== Protein content of human Jurkat T-cell leukemia cells (rows 1–213 of 7455) ==

Whole-cell proteome of Jurkat cells, a human T-cell leukemia line grown in suspension, included in a panel of cancer cell lines. The panel was profiled to compare levels of CDS1 and CDS2, enzymes that convert phosphatidic acid into CDP-diacylglycerol for phosphatidylinositol and cardiolipin synthesis.

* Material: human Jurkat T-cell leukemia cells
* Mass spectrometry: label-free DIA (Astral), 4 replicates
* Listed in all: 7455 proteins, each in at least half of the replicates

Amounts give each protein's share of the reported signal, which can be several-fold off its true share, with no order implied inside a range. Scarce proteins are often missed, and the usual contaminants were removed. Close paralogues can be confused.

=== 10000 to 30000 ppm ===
Gene name,Accession,Protein
EEF1A1P5/EEF1A1,Q5VTE0,Putative elongation factor 1-alpha-like 3
EEF1A2/EEF1A1P5/EEF1A1,Q05639,Elongation factor 1-alpha 2
H1-5,P16401,Histone H1.5
H1-6/H1-2/H1-3/…,P22492,Histone H1t
H3-7/H3-4/H3-3A/…,Q5TEC6,Histone H3-7
H4C1,P62805,Histone H4

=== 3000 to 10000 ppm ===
Symbol,Accession,Protein name
ACTB/ACTG1,P60709,"Actin, cytoplasmic 1"
EEF2,P13639,Elongation factor 2
ENO1,P06733,Alpha-enolase
GAPDH,P04406,Glyceraldehyde-3-phosphate dehydrogenase
H1-2/H1-3/H1-4,P16403,Histone H1.2
H2AC11/H2AC12/H2AC14/…,P0C0S8,Histone H2A type 1
H2AC21,Q8IUE6,Histone H2A type 2-B
HMGB1/HMGB1P1,P09429,High mobility group protein B1
HNRNPA1/HNRNPA1L2,P09651,Heterogeneous nuclear ribonucleoprotein A1
HNRNPA2B1,P22626,Heterogeneous nuclear ribonucleoproteins A2/B1
HSP90AA1,P07900,Heat shock protein HSP 90-alpha
HSP90AB1,P08238,Heat shock protein HSP 90-beta
HSPA8,P11142,Heat shock cognate 71 kDa protein
HSPD1,P10809,"60 kDa heat shock protein, mitochondrial"
HSPE1,P61604,"10 kDa heat shock protein, mitochondrial"
LDHB,P07195,L-lactate dehydrogenase B chain
NCL,P19338,Nucleolin
NPM1,P06748,Nucleophosmin
PFN1,P07737,Profilin-1
PPIA,P62937,Peptidyl-prolyl cis-trans isomerase A
PRDX1,Q06830,Peroxiredoxin-1
PTMA,P06454,Prothymosin alpha
RAN,P62826,GTP-binding nuclear protein Ran
RPL31,P62899,Large ribosomal subunit protein eL31
RPS20,P60866,Small ribosomal subunit protein uS10
TPI1,P60174,Triosephosphate isomerase
TUBA1C/TUBA1A,Q9BQE3,Tubulin alpha-1C chain
TXN,P10599,Thioredoxin
UBA52/RPS27A/UBB/…,P62987,Ubiquitin-ribosomal protein eL40 fusion protein
VIM,P08670,Vimentin

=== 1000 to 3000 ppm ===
Symbol,Accession,Description
ADA,P00813,Adenosine deaminase
AHCY,P23526,Adenosylhomocysteinase
ALDOA,P04075,Fructose-bisphosphate aldolase A
ALYREF,Q86V81,THO complex subunit 4
ANXA1,P04083,Annexin A1
ANXA6,P08133,Annexin A6
ARF1/ARF3,P84077,ADP-ribosylation factor 1
ARHGDIA,P52565,Rho GDP-dissociation inhibitor 1
ARHGDIB,P52566,Rho GDP-dissociation inhibitor 2
ATP5F1A,P25705,"ATP synthase F(1) complex subunit alpha, mitochondrial"
ATP5F1B,P06576,"ATP synthase F(1) complex subunit beta, mitochondrial"
C1QBP,Q07021,"Complement component 1 Q subcomponent-binding protein, mitochondrial"
CALR,P27797,Calreticulin
CCT2,P78371,T-complex protein 1 subunit beta
CCT3,P49368,T-complex protein 1 subunit gamma
CCT4,P50991,T-complex protein 1 subunit delta
CCT5,P48643,T-complex protein 1 subunit epsilon
CCT6A,P40227,T-complex protein 1 subunit zeta
CCT7,Q99832,T-complex protein 1 subunit eta
CCT8,P50990,T-complex protein 1 subunit theta
CFL1,P23528,Cofilin-1
CORO1A,P31146,Coronin-1A
CSE1L,P55060,Exportin-2
DDX5,P17844,Probable ATP-dependent RNA helicase DDX5
EEF1B2,P24534,Elongation factor 1-beta
EEF1D,P29692,Elongation factor 1-delta
EEF1G,P26641,Elongation factor 1-gamma
EIF4A1,P60842,Eukaryotic initiation factor 4A-I
EIF5A/EIF5AL1,P63241,Eukaryotic translation initiation factor 5A-1
EIF5A2/EIF5A/EIF5AL1,Q9GZV4,Eukaryotic translation initiation factor 5A-2
FAU,P62861,Ubiquitin-like FUBI-ribosomal protein eS30 fusion protein
FDPS,P14324,Farnesyl pyrophosphate synthase
GDI2,P50395,Rab GDP dissociation inhibitor beta
GPI,P06744,Glucose-6-phosphate isomerase
GSTP1,P09211,Glutathione S-transferase P
H2AX,P16104,Histone H2AX
H2AZ1/H2AZ2,P0C0S5,Histone H2A.Z
H2BK1/H2BC26,A0A2R8Y619,Histone H2B type 2-K1
H3-4/H3-3A/H3C1/…,Q16695,Histone H3.1t
HINT1,P49773,Adenosine 5'-monophosphoramidase HINT1
HMGA1,P17096,High mobility group protein HMG-I/HMG-Y
HMGB2,P26583,High mobility group protein B2
HNRNPA3,P51991,Heterogeneous nuclear ribonucleoprotein A3
HNRNPD,Q14103,Heterogeneous nuclear ribonucleoprotein D0
HNRNPK,P61978,Heterogeneous nuclear ribonucleoprotein K
HNRNPL,P14866,Heterogeneous nuclear ribonucleoprotein L
HNRNPM,P52272,Heterogeneous nuclear ribonucleoprotein M
HNRNPU,Q00839,Heterogeneous nuclear ribonucleoprotein U
HSPA5,P11021,Endoplasmic reticulum chaperone BiP
HSPA9,P38646,"Stress-70 protein, mitochondrial"
IDH2,P48735,"Isocitrate dehydrogenase [NADP], mitochondrial"
IMPDH2,P12268,Inosine-5'-monophosphate dehydrogenase 2
LCP1,P13796,Plastin-2
LDHA,P00338,L-lactate dehydrogenase A chain
LMNB1,P20700,Lamin-B1
MCM4,P33991,DNA replication licensing factor MCM4
MDH1,P40925,"Malate dehydrogenase, cytoplasmic"
MDH2,P40926,"Malate dehydrogenase, mitochondrial"
MYH9,P35579,Myosin-9
NAP1L1,P55209,Nucleosome assembly protein 1-like 1
NME2/NME2P1,P22392,Nucleoside diphosphate kinase B
NOLC1,Q14978,Nucleolar and coiled-body phosphoprotein 1
PA2G4,Q9UQ80,Proliferation-associated protein 2G4
PAICS,P22234,Bifunctional phosphoribosylaminoimidazole carboxylase/phosphoribosylaminoimidazole succinocarboxamide synthetase
PCNA,P12004,Proliferating cell nuclear antigen
PDIA3,P30101,Protein disulfide-isomerase A3
PEBP1,P30086,Phosphatidylethanolamine-binding protein 1
PGD,P52209,"6-phosphogluconate dehydrogenase, decarboxylating"
PGK1,P00558,Phosphoglycerate kinase 1
PKM,P14618,Pyruvate kinase PKM
PPIAL4G/PPIAL4H/PPIAL4A/…,P0DN37,Peptidyl-prolyl cis-trans isomerase A-like 4G
PRDX2,P32119,Peroxiredoxin-2
RACK1,P63244,Small ribosomal subunit protein RACK1
RANBP1,P43487,Ran-specific GTPase-activating protein
RHOA/RHOC,P61586,Transforming protein RhoA
RPL10A,P62906,Large ribosomal subunit protein uL1
RPL11,P62913,Large ribosomal subunit protein uL5
RPL12,P30050,Large ribosomal subunit protein uL11
RPL13,P26373,Large ribosomal subunit protein eL13
RPL13A,P40429,Large ribosomal subunit protein uL13
RPL14,P50914,Large ribosomal subunit protein eL14
RPL15,P61313,Large ribosomal subunit protein eL15
RPL17,P18621,Large ribosomal subunit protein uL22
RPL18,Q07020,Large ribosomal subunit protein eL18
RPL18A,Q02543,Large ribosomal subunit protein eL20
RPL19,P84098,Large ribosomal subunit protein eL19
RPL21,P46778,Large ribosomal subunit protein eL21
RPL22,P35268,Large ribosomal subunit protein eL22
RPL23,P62829,Large ribosomal subunit protein uL14
RPL23A,P62750,Large ribosomal subunit protein uL23
RPL24,P83731,Large ribosomal subunit protein eL24
RPL26/RPL26L1,P61254,Large ribosomal subunit protein uL24
RPL27,P61353,Large ribosomal subunit protein eL27
RPL28,P46779,Large ribosomal subunit protein eL28
RPL29,P47914,Large ribosomal subunit protein eL29
RPL3,P39023,Large ribosomal subunit protein uL3
RPL30,P62888,Large ribosomal subunit protein eL30
RPL34,P49207,Large ribosomal subunit protein eL34
RPL36AL/RPL36A,Q969Q0,Ribosomal protein eL42-like
RPL4,P36578,Large ribosomal subunit protein uL4
RPL5,P46777,Large ribosomal subunit protein uL18
RPL6,Q02878,Large ribosomal subunit protein eL6
RPL7,P18124,Large ribosomal subunit protein uL30
RPL7A,P62424,Large ribosomal subunit protein eL8
RPL8,P62917,Large ribosomal subunit protein uL2
RPLP0/RPLP0P6,P05388,Large ribosomal subunit protein uL10
RPLP2,P05387,Large ribosomal subunit protein P2
RPS11,P62280,Small ribosomal subunit protein uS17
RPS13,P62277,Small ribosomal subunit protein uS15
RPS14,P62263,Small ribosomal subunit protein uS11
RPS15A,P62244,Small ribosomal subunit protein uS8
RPS16,P62249,Small ribosomal subunit protein uS9
RPS18,P62269,Small ribosomal subunit protein uS13
RPS19,P39019,Small ribosomal subunit protein eS19
RPS2,P15880,Small ribosomal subunit protein uS5
RPS23,P62266,Small ribosomal subunit protein uS12
RPS25,P62851,Small ribosomal subunit protein eS25
RPS27/RPS27L,P42677,Small ribosomal subunit protein eS27
RPS28,P62857,Small ribosomal subunit protein eS28
RPS3,P23396,Small ribosomal subunit protein uS3
RPS3A,P61247,Small ribosomal subunit protein eS1
RPS6,P62753,Small ribosomal subunit protein eS6
RPS7,P62081,Small ribosomal subunit protein eS7
RPS8,P62241,Small ribosomal subunit protein eS8
RPS9,P46781,Small ribosomal subunit protein uS4
RPSA/RPSA2,P08865,Small ribosomal subunit protein uS2
SERBP1,Q8NC51,SERPINE1 mRNA-binding protein 1
SET/SETSIP,Q01105,Protein SET
SFPQ,P23246,"Splicing factor, proline- and glutamine-rich"
SHMT2,P34897,"Serine hydroxymethyltransferase, mitochondrial"
SNRPD3,P62318,Small nuclear ribonucleoprotein Sm D3
SNRPGP15/SNRPG,A8MWD9,Putative small nuclear ribonucleoprotein G-like protein 15
STMN1,P16949,Stathmin
STMN2,Q93045,Stathmin-2
SUB1,P53999,Activated RNA polymerase II transcriptional coactivator p15
SUMO2,P61956,Small ubiquitin-related modifier 2
SUMO3/SUMO2/SUMO4,P55854,Small ubiquitin-related modifier 3
TAGLN2,P37802,Transgelin-2
TALDO1,P37837,Transaldolase
TCP1,P17987,T-complex protein 1 subunit alpha
TKT,P29401,Transketolase
TPM3,P06753,Tropomyosin alpha-3 chain
TPT1,P13693,Translationally-controlled tumor protein
TUBA4A,P68366,Tubulin alpha-4A chain
TUBB,P07437,Tubulin beta chain
VCP,P55072,Transitional endoplasmic reticulum ATPase
VDAC1,P21796,Non-selective voltage-gated ion channel VDAC1
WDR1,O75083,WD repeat-containing protein 1
XRCC6,P12956,X-ray repair cross-complementing protein 6
YWHAB,P31946,14-3-3 protein beta/alpha
YWHAE,P62258,14-3-3 protein epsilon
YWHAG,P61981,14-3-3 protein gamma
YWHAZ,P63104,14-3-3 protein zeta/delta

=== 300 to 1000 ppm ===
Gene,Protein id,Name
ABCD3,P28288,ATP-binding cassette sub-family D member 3
ACLY,P53396,ATP-citrate synthase
ANP32B,Q92688,Acidic leucine-rich nuclear phosphoprotein 32 family member B
CDC37,Q16543,Hsp90 co-chaperone Cdc37
DHX9,Q08211,ATP-dependent RNA helicase A
EBP,Q15125,"3-beta-hydroxysteroid-Delta(8),Delta(7)-isomerase"
EZR,P15311,Ezrin
FUS,P35637,RNA-binding protein FUS
HSPA4,P34932,Heat shock 70 kDa protein 4
NONO,Q15233,Non-POU domain-containing octamer-binding protein
NUDC,Q9Y266,Nuclear migration protein nudC
PDF,Q9HBH1,"Peptide deformylase, mitochondrial"
PHGDH,O43175,D-3-phosphoglycerate dehydrogenase
PSMA1,P25786,Proteasome subunit alpha type-1
RAC1/RAC3/RAC2,P63000,Ras-related C3 botulinum toxin substrate 1
RPL35A,P18077,Large ribosomal subunit protein eL33
RPS17,P08708,Small ribosomal subunit protein eS17
RPS21,P63220,Small ribosomal subunit protein eS21
SH3BGRL3,Q9H299,SH3 domain-binding glutamic acid-rich-like protein 3
SLC7A5,Q01650,Large neutral amino acids transporter small subunit 1
SNRPD2,P62316,Small nuclear ribonucleoprotein Sm D2
SOD1,P00441,Superoxide dismutase [Cu-Zn]
UBA1,P22314,Ubiquitin-like modifier-activating enzyme 1
XRCC5,P13010,X-ray repair cross-complementing protein 5

Core and linker histones are among the most abundant proteins, as expected for small lymphoid cells with little cytoplasm. Haematopoietic proteins such as Rho GDP-dissociation inhibitor 2 (ARHGDIB) and plastin-2 (LCP1), together with prothymosin alpha and HMGB1, are also near the top.